**Arabidopsis thaliana At2g37050 – Leucine-rich repeat protein kinase family protein [AT2G37050]**

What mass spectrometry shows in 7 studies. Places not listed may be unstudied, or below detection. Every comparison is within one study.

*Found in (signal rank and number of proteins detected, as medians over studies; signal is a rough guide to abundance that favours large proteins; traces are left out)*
• root  #3200 of 7600 (3 studies, 2800 to 3500)
• seedling  #3000 of 5000 (1 study)

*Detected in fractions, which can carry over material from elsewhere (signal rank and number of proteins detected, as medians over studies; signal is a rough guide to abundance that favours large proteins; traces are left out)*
• cultured cells, clathrin-coated vesicles  #560 of 3400 (1 study)

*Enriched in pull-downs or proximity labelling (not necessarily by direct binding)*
• CASP1-TurboID vs plasma membrane TurboID (SYP122) [streptavidin pull-downs from roots of Arabidopsis thaliana seedlings fed biotin]: 7.9-fold (n=3)

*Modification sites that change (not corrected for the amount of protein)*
• S763 phosphorylation (AT2G37050): phosphate vs phosphate-starved [Arabidopsis thaliana suspension cell cultures]: 2.7-fold higher (n=4)